## NCU06348 – Inositol-1-monophosphatase, Neurospora crassa [Q7S9V8]

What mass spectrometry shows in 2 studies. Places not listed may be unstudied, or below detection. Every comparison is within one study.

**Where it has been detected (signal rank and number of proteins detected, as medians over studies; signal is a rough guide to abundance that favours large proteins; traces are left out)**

- cultured cells — no. 1100 of 3600 (1 study)
- mycelium — no. 1300 of 3600 (1 study)
- conidia — no. 1800 of 3600 (1 study)